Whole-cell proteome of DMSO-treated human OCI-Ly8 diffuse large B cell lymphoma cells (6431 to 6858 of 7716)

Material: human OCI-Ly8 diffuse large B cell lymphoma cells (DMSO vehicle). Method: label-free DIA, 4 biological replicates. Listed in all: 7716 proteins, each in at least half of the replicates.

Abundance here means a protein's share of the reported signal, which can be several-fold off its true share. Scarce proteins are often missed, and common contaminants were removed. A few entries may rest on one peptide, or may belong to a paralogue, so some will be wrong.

gene	name	abundance (ppm)	seen in
APC	Adenomatous polyposis coli protein	2.3	4/4
VPS35L	VPS35 endosomal protein-sorting factor-like	2.3	4/4
VPS13D	Intermembrane lipid transfer protein VPS13D	2.3	4/4
MTFR2	Mitochondrial fission regulator 2	2.3	4/4
CAMSAP3	Calmodulin-regulated spectrin-associated protein 3	2.3	4/4
ZFYVE1	Zinc finger FYVE domain-containing protein 1	2.3	4/4
KIF18B	Kinesin-like protein KIF18B	2.3	4/4
EIF2AK4	eIF-2-alpha kinase GCN2	2.3	4/4
AGGF1	Angiogenic factor with G patch and FHA domains 1	2.3	4/4
CASTOR2	Cytosolic arginine sensor for mTORC1 subunit 2	2.3	3/4
PTPN12	Tyrosine-protein phosphatase non-receptor type 12	2.3	4/4
HLA-DQB1	HLA class II histocompatibility antigen, DQ beta 1 chain	2.3	4/4
IRF7	Interferon regulatory factor 7	2.3	4/4
DGCR2	Integral membrane protein DGCR2/IDD	2.3	4/4
MUTYH	Adenine DNA glycosylase	2.3	4/4
ABHD15	Protein ABHD15	2.3	2/4
STIL	SCL-interrupting locus protein	2.3	4/4
LDLRAP1	Low density lipoprotein receptor adapter protein 1	2.2	4/4
SOWAHD	Ankyrin repeat domain-containing protein SOWAHD	2.2	4/4
AGFG2	Arf-GAP domain and FG repeat-containing protein 2	2.2	4/4
NR2C2	Nuclear receptor subfamily 2 group C member 2	2.2	4/4
NAB2	NGFI-A-binding protein 2	2.2	4/4
BCOR	BCL-6 corepressor	2.2	4/4
CEMIP2	Cell surface hyaluronidase CEMIP2	2.2	4/4
TRIM68	E3 ubiquitin-protein ligase TRIM68	2.2	4/4
IFI44	Interferon-induced protein 44	2.2	4/4
MTFR1	Mitochondrial fission regulator 1	2.2	4/4
TTYH2	Protein tweety homolog 2	2.2	4/4
ZBTB24	Zinc finger and BTB domain-containing protein 24	2.2	4/4
TCEANC2	Transcription elongation factor A N-terminal and central domain-containing protein 2	2.2	4/4
DYNLT3	Dynein light chain Tctex-type 3	2.2	4/4
SPNS1	Protein spinster homolog 1	2.2	4/4
CIAO3	Cytosolic iron-sulfur assembly component 3	2.2	4/4
PGPEP1	Pyroglutamyl-peptidase 1	2.2	4/4
RHOH	Rho-related GTP-binding protein RhoH	2.2	4/4
TMEM222	Transmembrane protein 222	2.2	4/4
KMT2B	Histone-lysine N-methyltransferase 2B	2.2	4/4
SEC22A	Vesicle-trafficking protein SEC22a	2.2	4/4
SLC2A6	Solute carrier family 2, facilitated glucose transporter member 6	2.2	4/4
NKIRAS2	NF-kappa-B inhibitor-interacting Ras-like protein 2	2.2	4/4
ATF6	Cyclic AMP-dependent transcription factor ATF-6 alpha	2.2	4/4
TTL	Tubulin--tyrosine ligase	2.2	4/4
CFAP418	Cilia- and flagella-associated protein 418	2.2	3/4
RBSN	Rabenosyn-5	2.2	4/4
FAM76A	Protein FAM76A	2.2	4/4
DXO	Decapping and exoribonuclease protein	2.2	4/4
GIGYF1	GRB10-interacting GYF protein 1	2.2	4/4
METTL18	Histidine protein methyltransferase 1 homolog	2.2	4/4
DNLZ	DNL-type zinc finger protein	2.2	4/4
AGO1	Protein argonaute-1	2.2	4/4
ERICH1	Glutamate-rich protein 1	2.2	4/4
AFF3	AF4/FMR2 family member 3	2.2	4/4
ESCO1	N-acetyltransferase ESCO1	2.2	4/4
LILRB2	Leukocyte immunoglobulin-like receptor subfamily B member 2	2.2	4/4
NDUFAF6	NADH dehydrogenase (ubiquinone) complex I, assembly factor 6	2.2	4/4
HDAC4	Histone deacetylase 4	2.1	4/4
MAPK12	Mitogen-activated protein kinase 12	2.1	4/4
TECPR1	Tectonin beta-propeller repeat-containing protein 1	2.1	4/4
INPP5F	Phosphatidylinositide phosphatase SAC2	2.1	4/4
PDCD7	Programmed cell death protein 7	2.1	4/4
FCHSD1	F-BAR and double SH3 domains protein 1	2.1	4/4
UBE2E1	Ubiquitin-conjugating enzyme E2 E1	2.1	4/4
CYTH3	Cytohesin-3	2.1	4/4
CXXC5	CXXC-type zinc finger protein 5	2.1	4/4
KLHL36	Kelch-like protein 36	2.1	4/4
RAB3IP	Rab-3A-interacting protein	2.1	4/4
DENND4B	DENN domain-containing protein 4B	2.1	4/4
GTPBP8	GTP-binding protein 8	2.1	4/4
SAYSD1	SAYSvFN domain-containing protein 1	2.1	4/4
ARL15	ADP-ribosylation factor-like protein 15	2.1	4/4
SPIRE1	Protein spire homolog 1	2.1	4/4
B3GNT7	UDP-GlcNAc:betaGal beta-1,3-N-acetylglucosaminyltransferase 7	2.1	4/4
SURF1	Surfeit locus protein 1	2.1	4/4
LGR4	Leucine-rich repeat-containing G-protein coupled receptor 4	2.1	4/4
CTNNA2	Catenin alpha-2	2.1	4/4
NHEJ1	Non-homologous end-joining factor 1	2.1	4/4
BTN2A1	Butyrophilin subfamily 2 member A1	2.1	4/4
TAF3	Transcription initiation factor TFIID subunit 3	2.1	4/4
TMEM68	DGAT1/2-independent enzyme synthesizing storage lipids	2.1	4/4
MANBA	Beta-mannosidase	2.1	4/4
TBCK	TBC domain-containing protein kinase-like protein	2.1	4/4
ZFYVE26	Zinc finger FYVE domain-containing protein 26	2.1	4/4
TMEM100	Transmembrane protein 100	2.1	3/4
SULT1A1	Sulfotransferase 1A1	2.1	4/4
URM1	Ubiquitin-related modifier 1	2.1	3/4
AMD1	S-adenosylmethionine decarboxylase proenzyme	2.1	4/4
CHPF2	Chondroitin sulfate glucuronyltransferase	2.1	4/4
C2orf69	Mitochondrial protein C2orf69	2.1	3/4
AGPAT1	1-acyl-sn-glycerol-3-phosphate acyltransferase alpha	2.1	4/4
GFOD1	Glucose-fructose oxidoreductase domain-containing protein 1	2.1	4/4
EXT2	Exostosin-2	2.1	4/4
CPAP	Centrosomal P4.1-associated protein	2.1	4/4
NDUFAF5	Arginine-hydroxylase NDUFAF5, mitochondrial	2.1	4/4
TTF1	Transcription termination factor 1	2.1	4/4
NDUFB1	NADH dehydrogenase [ubiquinone] 1 beta subcomplex subunit 1	2	4/4
ABHD3	Phospholipase ABHD3	2	4/4
H6PD	GDH/6PGL endoplasmic bifunctional protein	2	4/4
TANK	TRAF family member-associated NF-kappa-B activator	2	4/4
ZHX1	Zinc fingers and homeoboxes protein 1	2	4/4
HEMK2	Methyltransferase HEMK2	2	4/4
SAV1	Protein salvador homolog 1	2	4/4
PALS1	Protein PALS1	2	3/4
LGALS8	Galectin-8	2	4/4
ZCCHC4	rRNA N(6)-adenosine-methyltransferase ZCCHC4	2	4/4
POLR3H	DNA-directed RNA polymerase III subunit RPC8	2	4/4
SIMC1	SUMO-interacting motif-containing protein 1	2	4/4
LYZ	Lysozyme C	2	4/4
SYNJ1	Synaptojanin-1	2	4/4
ADAM22	Disintegrin and metalloproteinase domain-containing protein 22	2	4/4
PHC3	Polyhomeotic-like protein 3	2	4/4
NR2C1	Nuclear receptor subfamily 2 group C member 1	2	4/4
C8orf82	UPF0598 protein C8orf82	2	4/4
CENPP	Centromere protein P	2	4/4
SMPD2	Sphingomyelin phosphodiesterase 2	2	4/4
TRIM41	E3 ubiquitin-protein ligase TRIM41	2	4/4
KXD1	KxDL motif-containing protein 1	2	4/4
KAT6A	Histone acetyltransferase KAT6A	2	4/4
TMEM131	Transmembrane protein 131	2	4/4
TRIOBP	TRIO and F-actin-binding protein	2	4/4
CDK16	Cyclin-dependent kinase 16	2	4/4
UQCC4	Ubiquinol-cytochrome c reductase complex assembly factor 4	2	4/4
PPP2R3B	Serine/threonine-protein phosphatase 2A regulatory subunit B'' subunit beta	2	4/4
ATRN	Attractin	2	4/4
C2orf68	UPF0561 protein C2orf68	2	4/4
PEDS1	Plasmanylethanolamine desaturase 1	2	4/4
TMEM65	Transmembrane protein 65	2	4/4
PLA2G7	Platelet-activating factor acetylhydrolase	2	4/4
ADARB1	Double-stranded RNA-specific editase 1	2	4/4
TAF5L	TAF5-like RNA polymerase II p300/CBP-associated factor-associated factor 65 kDa subunit 5L	2	4/4
SLC38A10	Solute carrier family 38 member 10	2	4/4
ARL5B	ADP-ribosylation factor-like protein 5B	2	4/4
ZMYM1	Zinc finger MYM-type protein 1	2	4/4
TTPAL	Alpha-tocopherol transfer protein-like	2	4/4
ACVR1B	Activin receptor type-1B	2	4/4
IL4R	Interleukin-4 receptor subunit alpha	2	4/4
LRP8	Low-density lipoprotein receptor-related protein 8	2	4/4
UBE3B	Ubiquitin-protein ligase E3B	2	4/4
XPA	DNA repair protein complementing XP-A cells	2	4/4
CSRP2	Cysteine and glycine-rich protein 2	2	4/4
BCL2L11	Bcl-2-like protein 11	2	4/4
FAM234A	Protein FAM234A	1.9	4/4
SPATA20	Spermatogenesis-associated protein 20	1.9	3/4
KHNYN	Protein KHNYN	1.9	4/4
AHDC1	Transcription factor Gibbin	1.9	4/4
MFGE8	Lactadherin	1.9	4/4
NSD3	Histone-lysine N-methyltransferase NSD3	1.9	4/4
COMMD10	COMM domain-containing protein 10	1.9	4/4
BPHL	Serine hydrolase BPHL	1.9	4/4
ERO1B	ERO1-like protein beta	1.9	4/4
TBC1D25	TBC1 domain family member 25	1.9	4/4
MED22	Mediator of RNA polymerase II transcription subunit 22	1.9	4/4
SFXN3	Sideroflexin-3	1.9	4/4
ANKLE1	Ankyrin repeat and LEM domain-containing protein 1	1.9	4/4
MEA1	Male-enhanced antigen 1	1.9	4/4
ITSN1	Intersectin-1	1.9	4/4
ZNF654	Zinc finger protein 654	1.9	4/4
BACH1	Transcription regulator protein BACH1	1.9	4/4
TEAD4	Transcriptional enhancer factor TEF-3	1.9	4/4
PER3	Period circadian protein homolog 3	1.9	4/4
USP30	Ubiquitin carboxyl-terminal hydrolase 30	1.9	4/4
YBEY	Endoribonuclease YbeY	1.9	4/4
SMURF2	E3 ubiquitin-protein ligase SMURF2	1.9	4/4
FBXL6	F-box/LRR-repeat protein 6	1.9	4/4
GFER	FAD-linked sulfhydryl oxidase ALR	1.9	4/4
SLC26A2	Sulfate transporter	1.9	4/4
SLC12A4	Solute carrier family 12 member 4	1.9	4/4
CHFR	E3 ubiquitin-protein ligase CHFR	1.9	4/4
MROH1	Maestro heat-like repeat-containing protein family member 1	1.9	4/4
AP5M1	AP-5 complex subunit mu-1	1.9	4/4
GATAD1	GATA zinc finger domain-containing protein 1	1.9	4/4
CNST	Consortin	1.9	4/4
ANKRD39	Ankyrin repeat domain-containing protein 39	1.9	4/4
TEDC1	Tubulin epsilon and delta complex protein 1	1.9	4/4
OLFML2A	Olfactomedin-like protein 2A	1.9	4/4
DLGAP4	Disks large-associated protein 4	1.9	4/4
CERS4	Ceramide synthase 4	1.9	3/4
NCR3LG1	Natural cytotoxicity triggering receptor 3 ligand 1	1.9	4/4
C6orf89	Bombesin receptor-activated protein C6orf89	1.9	4/4
FBXL8	F-box/LRR-repeat protein 8	1.9	4/4
IQGAP3	Ras GTPase-activating-like protein IQGAP3	1.9	4/4
B4GALT7	Beta-1,4-galactosyltransferase 7	1.9	4/4
XAF1	XIAP-associated factor 1	1.8	2/4
ST7	Suppressor of tumorigenicity 7 protein	1.8	4/4
NEO1	Neogenin	1.8	4/4
ARMC9	LisH domain-containing protein ARMC9	1.8	4/4
TRPC4AP	Short transient receptor potential channel 4-associated protein	1.8	4/4
POLM	DNA-directed DNA/RNA polymerase mu	1.8	4/4
MSRB2	Methionine-R-sulfoxide reductase B2, mitochondrial	1.8	4/4
SCAI	Protein SCAI	1.8	4/4
FITM2	Acyl-coenzyme A diphosphatase FITM2	1.8	4/4
SEMA4B	Semaphorin-4B	1.8	4/4
PDE9A	High affinity cGMP-specific 3',5'-cyclic phosphodiesterase 9A	1.8	2/4
JAML	Junctional adhesion molecule-like	1.8	4/4
HOOK2	Protein Hook homolog 2	1.8	4/4
CAPN15	Calpain-15	1.8	4/4
HCFC2	Host cell factor 2	1.8	4/4
ESRRA	Steroid hormone receptor ERR1	1.8	4/4
LPIN2	Phosphatidate phosphatase LPIN2	1.8	4/4
TMEM127	Transmembrane protein 127	1.8	4/4
ITGA3	Integrin alpha-3	1.8	3/4
IBTK	Inhibitor of Bruton tyrosine kinase	1.8	4/4
RAB23	Ras-related protein Rab-23	1.8	4/4
SESTD1	SEC14 domain and spectrin repeat-containing protein 1	1.8	4/4
ATF6B	Cyclic AMP-dependent transcription factor ATF-6 beta	1.8	4/4
MFNG	Beta-1,3-N-acetylglucosaminyltransferase manic fringe	1.8	4/4
LENG9	Leukocyte receptor cluster member 9	1.8	4/4
AP4S1	AP-4 complex subunit sigma-1	1.8	4/4
SLC25A30	Kidney mitochondrial carrier protein 1	1.8	4/4
KPNA7	Importin subunit alpha-8	1.8	2/4
NUS1	Dehydrodolichyl diphosphate synthase complex subunit NUS1	1.8	4/4
EEF1AKMT2	EEF1A lysine methyltransferase 2	1.8	4/4
TTC9	Tetratricopeptide repeat protein 9A	1.8	4/4
MAP7	Ensconsin	1.8	2/4
KIF13B	Kinesin-like protein KIF13B	1.8	4/4
RANGRF	Ran guanine nucleotide release factor	1.8	4/4
OGFOD2	2-oxoglutarate and iron-dependent oxygenase domain-containing protein 2	1.8	4/4
WDR20	WD repeat-containing protein 20	1.8	4/4
RIGI	Antiviral innate immune response receptor RIG-I	1.8	4/4
MLX	Max-like protein X	1.8	4/4
ZNF672	Zinc finger protein 672	1.8	4/4
MGRN1	E3 ubiquitin-protein ligase MGRN1	1.8	4/4
ABAT	4-aminobutyrate aminotransferase, mitochondrial	1.8	4/4
KIAA0586	Protein TALPID3	1.8	4/4
HHEX	Hematopoietically-expressed homeobox protein HHEX	1.7	4/4
NAPEPLD	N-acyl-phosphatidylethanolamine-hydrolyzing phospholipase D	1.7	4/4
PHLPP1	PH domain leucine-rich repeat-containing protein phosphatase 1	1.7	4/4
TRAPPC2/TRAPPC2B	Trafficking protein particle complex subunit 2	1.7	4/4
TCP11L1	T-complex protein 11-like protein 1	1.7	4/4
PFKFB4	6-phosphofructo-2-kinase/fructose-2,6-bisphosphatase 4	1.7	4/4
S100A4	Protein S100-A4	1.7	2/4
FLCN	Folliculin	1.7	4/4
RNF166	E3 ubiquitin-protein ligase RNF166	1.7	4/4
RDH10	Retinol dehydrogenase 10	1.7	4/4
CETN3	Centrin-3	1.7	4/4
MAPKAPK5	MAP kinase-activated protein kinase 5	1.7	4/4
LIX1L	LIX1-like protein	1.7	4/4
RCE1	CAAX prenyl protease 2	1.7	4/4
UBAP1	Ubiquitin-associated protein 1	1.7	4/4
USP42	Ubiquitin carboxyl-terminal hydrolase 42	1.7	4/4
ACP5	Tartrate-resistant acid phosphatase type 5	1.7	3/4
IMPACT	Protein IMPACT	1.7	4/4
MRPS18C	Small ribosomal subunit protein bS18m	1.7	4/4
BLOC1S1	Biogenesis of lysosome-related organelles complex 1 subunit 1	1.7	4/4
SPCS1	Signal peptidase complex subunit 1	1.7	3/4
FHL3	Four and a half LIM domains protein 3	1.7	4/4
SYTL1	Synaptotagmin-like protein 1	1.7	4/4
BAP1	Ubiquitin carboxyl-terminal hydrolase BAP1	1.7	4/4
JMY	Junction-mediating and -regulatory protein	1.7	3/4
ZZZ3	ZZ-type zinc finger-containing protein 3	1.7	4/4
HCK	Tyrosine-protein kinase HCK	1.7	4/4
TMEM237	Transmembrane protein 237	1.7	4/4
ARHGAP12	Rho GTPase-activating protein 12	1.7	4/4
EFNB1	Ephrin-B1	1.7	4/4
ZC3H3	Zinc finger CCCH domain-containing protein 3	1.7	4/4
RASSF1	Ras association domain-containing protein 1	1.7	4/4
DYNC2LI1	Cytoplasmic dynein 2 light intermediate chain 1	1.7	4/4
SNX13	Sorting nexin-13	1.7	4/4
MAF1	Repressor of RNA polymerase III transcription MAF1 homolog	1.7	4/4
NLRC5	Protein NLRC5	1.7	4/4
NCKAP5L	Nck-associated protein 5-like	1.7	4/4
PRXL2B	Prostamide/prostaglandin F synthase	1.7	4/4
CCDC28B	Coiled-coil domain-containing protein 28B	1.7	4/4
OVCA2	Esterase OVCA2	1.7	4/4
PTS	6-pyruvoyl tetrahydrobiopterin synthase	1.7	4/4
HIGD1C	HIG1 domain family member 1C	1.7	3/4
CHPT1	Cholinephosphotransferase 1	1.7	4/4
CSNK1G3	Casein kinase I isoform gamma-3	1.6	4/4
SLC9A1	Sodium/hydrogen exchanger 1	1.6	4/4
FANCA	Fanconi anemia group A protein	1.6	4/4
FEM1A	Protein fem-1 homolog A	1.6	4/4
EPDR1	Mammalian ependymin-related protein 1	1.6	4/4
TLE4	Transducin-like enhancer protein 4	1.6	4/4
ATXN7L3B	Ataxin-7-like protein 3B	1.6	4/4
KCTD3	BTB/POZ domain-containing protein KCTD3	1.6	4/4
RCHY1	RING finger and CHY zinc finger domain-containing protein 1	1.6	4/4
EFCAB14	EF-hand calcium-binding domain-containing protein 14	1.6	4/4
ABHD14A	Protein ABHD14A	1.6	4/4
ATP8A1	Phospholipid-transporting ATPase IA	1.6	4/4
CAMSAP2	Calmodulin-regulated spectrin-associated protein 2	1.6	4/4
WASHC2C	WASH complex subunit 2C	1.6	4/4
SNX11	Sorting nexin-11	1.6	4/4
SNAPC1	snRNA-activating protein complex subunit 1	1.6	4/4
ULK3	Serine/threonine-protein kinase ULK3	1.6	4/4
CCDC106	Coiled-coil domain-containing protein 106	1.6	4/4
SELENOI	Ethanolaminephosphotransferase 1	1.6	4/4
NPEPL1	Probable aminopeptidase NPEPL1	1.6	4/4
TMTC3	Protein O-mannosyl-transferase TMTC3	1.6	4/4
MAPK7	Mitogen-activated protein kinase 7	1.6	4/4
FBXL19	F-box/LRR-repeat protein 19	1.6	4/4
VPS26C	Vacuolar protein sorting-associated protein 26C	1.6	4/4
MINDY3	Ubiquitin carboxyl-terminal hydrolase MINDY-3	1.6	4/4
ZFAND5	AN1-type zinc finger protein 5	1.6	4/4
NEIL3	Endonuclease 8-like 3	1.6	3/4
CCDC91	Coiled-coil domain-containing protein 91	1.6	4/4
THBS1	Thrombospondin-1	1.6	2/4
PLEKHA8	Pleckstrin homology domain-containing family A member 8	1.6	4/4
ERCC5	DNA excision repair protein ERCC-5	1.6	4/4
MLLT10	Protein AF-10	1.6	4/4
FBXO4	F-box only protein 4	1.6	4/4
FNIP1	Folliculin-interacting protein 1	1.6	3/4
PTTG1	Securin	1.6	4/4
CSPP1	Centrosome and spindle pole-associated protein 1	1.6	4/4
CDK19	Cyclin-dependent kinase 19	1.6	4/4
CD55	Complement decay-accelerating factor	1.6	4/4
MINDY1	Ubiquitin carboxyl-terminal hydrolase MINDY-1	1.6	3/4
FBXL15	F-box/LRR-repeat protein 15	1.6	4/4
CCDC186	Coiled-coil domain-containing protein 186	1.6	4/4
PRKAB1	5'-AMP-activated protein kinase subunit beta-1	1.6	4/4
CLN5	Bis(monoacylglycero)phosphate synthase CLN5	1.6	4/4
CLK4	Dual specificity protein kinase CLK4	1.6	4/4
METTL21A	Protein N-lysine methyltransferase METTL21A	1.6	4/4
ACSS2	Acetyl-coenzyme A synthetase, cytoplasmic	1.5	3/4
ZBTB7A	Zinc finger and BTB domain-containing protein 7A	1.5	4/4
ICOSLG	ICOS ligand	1.5	4/4
HDAC8	Histone deacetylase 8	1.5	4/4
ZNF511	Zinc finger protein 511	1.5	4/4
KLF13	Krueppel-like factor 13	1.5	4/4
LRRC1	Leucine-rich repeat-containing protein 1	1.5	4/4
RPGR	X-linked retinitis pigmentosa GTPase regulator	1.5	4/4
MMADHC	Cobalamin trafficking protein CblD	1.5	4/4
DTD2	D-aminoacyl-tRNA deacylase 2	1.5	4/4
NRDE2	Nuclear exosome regulator NRDE2	1.5	4/4
CLK1	Dual specificity protein kinase CLK1	1.5	4/4
TCEAL5/TCEAL3/TCEAL6	Transcription elongation factor A protein-like 5	1.5	4/4
KLHL22	Kelch-like protein 22	1.5	4/4
SNAPC2	snRNA-activating protein complex subunit 2	1.5	4/4
MCL1	Induced myeloid leukemia cell differentiation protein Mcl-1	1.5	4/4
GALNS	N-acetylgalactosamine-6-sulfatase	1.5	4/4
MTMR9	Myotubularin-related protein 9	1.5	4/4
CDK17	Cyclin-dependent kinase 17	1.5	4/4
SLC16A7	Monocarboxylate transporter 2	1.5	3/4
MYC	Myc proto-oncogene protein	1.5	2/4
CABLES2	CDK5 and ABL1 enzyme substrate 2	1.5	3/4
TADA2B	Transcriptional adapter 2-beta	1.5	4/4
FBXO46	F-box only protein 46	1.5	4/4
COQ4	Ubiquinone biosynthesis protein COQ4 homolog, mitochondrial	1.5	3/4
TMEM106A	Transmembrane protein 106A	1.5	4/4
TOR2A	Torsin-2A	1.5	3/4
PAQR4	Progestin and adipoQ receptor family member 4	1.5	4/4
USF1	Upstream stimulatory factor 1	1.5	4/4
PECR	Peroxisomal trans-2-enoyl-CoA reductase	1.5	4/4
PABIR1	PPP2R1A-PPP2R2A-interacting phosphatase regulator 1	1.5	4/4
MR1	Major histocompatibility complex class I-related protein 1	1.5	4/4
GPAM	Glycerol-3-phosphate acyltransferase 1, mitochondrial	1.5	4/4
GABPB2	GA-binding protein subunit beta-2	1.5	3/4
ATE1	Arginyl-tRNA--protein transferase 1	1.4	4/4
SMDT1	Essential MCU regulator, mitochondrial	1.4	4/4
MYSM1	Deubiquitinase MYSM1	1.4	4/4
YIPF6	Protein YIPF6	1.4	3/4
ARHGAP26	Rho GTPase-activating protein 26	1.4	4/4
NGRN	Neugrin	1.4	4/4
AKIP1	A-kinase-interacting protein 1	1.4	2/4
CEBPB	CCAAT/enhancer-binding protein beta	1.4	4/4
NUDT4B	Diphosphoinositol polyphosphate phosphohydrolase NUDT4B	1.4	3/4
HEMK1	MTRF1L release factor glutamine methyltransferase	1.4	4/4
HAPLN3	Hyaluronan and proteoglycan link protein 3	1.4	2/4
CISD3	CDGSH iron-sulfur domain-containing protein 3, mitochondrial	1.4	2/4
ANKRD49	Ankyrin repeat domain-containing protein 49	1.4	4/4
FAM241A	Uncharacterized protein FAM241A	1.4	4/4
SAMD4B	Protein Smaug homolog 2	1.4	4/4
DSP	Desmoplakin	1.4	2/4
PHF20	PHD finger protein 20	1.4	4/4
SIVA1	Apoptosis regulatory protein Siva	1.4	3/4
CABLES1	CDK5 and ABL1 enzyme substrate 1	1.4	4/4
LSM10	U7 snRNA-associated Sm-like protein LSm10	1.4	4/4
PPP1R13B	Apoptosis-stimulating of p53 protein 1	1.4	4/4
SIAH1	E3 ubiquitin-protein ligase SIAH1	1.4	4/4
SLC35A2	UDP-galactose translocator	1.4	4/4
LARP1B	La-related protein 1B	1.4	4/4
TXNDC16	Thioredoxin domain-containing protein 16	1.4	4/4
E2F3	Transcription factor E2F3	1.4	4/4
CRY2	Cryptochrome-2	1.4	4/4
IMMP1L	Mitochondrial inner membrane protease subunit 1	1.4	4/4
IFNAR1	Interferon alpha/beta receptor 1	1.4	4/4
ALG10	Dol-P-Glc:Glc(2)Man(9)GlcNAc(2)-PP-Dol alpha-1,2-glucosyltransferase	1.4	4/4
TNFRSF13B	Tumor necrosis factor receptor superfamily member 13B	1.4	4/4
PLD2	Phospholipase D2	1.4	4/4
TIMM9	Mitochondrial import inner membrane translocase subunit Tim9	1.4	3/4
CDKN1B	Cyclin-dependent kinase inhibitor 1B	1.4	4/4
METTL2A	tRNA N(3)-cytidine methyltransferase METTL2A	1.4	4/4
VASN	Vasorin	1.4	3/4
ANGEL2	Protein angel homolog 2	1.4	4/4
NPRL2	GATOR1 complex protein NPRL2	1.4	3/4
NRSN2	Neurensin-2	1.4	4/4
FYCO1	FYVE and coiled-coil domain-containing protein 1	1.4	4/4
ASB3	Ankyrin repeat and SOCS box protein 3	1.4	4/4
TUBD1	Tubulin delta chain	1.4	4/4
SAMSN1	SAM domain-containing protein SAMSN-1	1.4	4/4
SLC25A26	Mitochondrial S-adenosylmethionine carrier protein	1.4	3/4
TDG	G/T mismatch-specific thymine DNA glycosylase	1.4	4/4
RADX	RPA-related protein RADX	1.4	4/4
B4GALT5	Beta-1,4-galactosyltransferase 5	1.4	4/4
UBR1	E3 ubiquitin-protein ligase UBR1	1.4	4/4
PELI2	E3 ubiquitin-protein ligase pellino homolog 2	1.4	3/4
TRDMT1	tRNA (cytosine(38)-C(5))-methyltransferase	1.4	4/4
IL6ST	Interleukin-6 receptor subunit beta	1.4	4/4
N4BP2	NEDD4-binding protein 2	1.4	4/4
SMTN	Smoothelin	1.4	4/4
HDAC10	Polyamine deacetylase HDAC10	1.4	2/4
PARD6B	Partitioning defective 6 homolog beta	1.3	4/4
TWSG1	Twisted gastrulation protein homolog 1	1.3	3/4
ALKBH3	Alpha-ketoglutarate-dependent dioxygenase alkB homolog 3	1.3	4/4
NCOA2	Nuclear receptor coactivator 2	1.3	4/4
PKLR	Pyruvate kinase PKLR	1.3	3/4
C1orf43	Protein C1orf43	1.3	4/4
ICE1	Little elongation complex subunit 1	1.3	4/4
SLC35B3	Adenosine 3'-phospho 5'-phosphosulfate transporter 2	1.3	3/4
RGN	Regucalcin	1.3	2/4
E2F6	Transcription factor E2F6	1.3	4/4
SLFN13	Schlafen family member 13	1.3	4/4
CEP72	Centrosomal protein of 72 kDa	1.3	3/4
ATG4A	Cysteine protease ATG4A	1.3	4/4
S100A8	Protein S100-A8	1.3	3/4
TMEM50A	Transmembrane protein 50A	1.3	4/4
RASSF3	Ras association domain-containing protein 3	1.3	4/4
ELL3	RNA polymerase II elongation factor ELL3	1.3	4/4
TMEM63A	Mechanosensitive cation channel TMEM63A	1.3	4/4
TATDN2	3'-5' RNA nuclease TATDN2	1.3	4/4
SLC35E2B	Solute carrier family 35 member E2B	1.3	4/4
ZNF3	Zinc finger protein 3	1.3	4/4
RIC1	Guanine nucleotide exchange factor subunit RIC1	1.3	4/4
CEP83	Centrosomal protein of 83 kDa	1.3	4/4
ATXN7	Ataxin-7	1.3	4/4
HEATR6	HEAT repeat-containing protein 6	1.3	4/4
DPY19L3	Protein C-mannosyl-transferase DPY19L3	1.3	4/4
CAND2	Cullin-associated NEDD8-dissociated protein 2	1.3	4/4
SCAP	Sterol regulatory element-binding protein cleavage-activating protein	1.3	4/4
SSH2	Protein phosphatase Slingshot homolog 2	1.3	4/4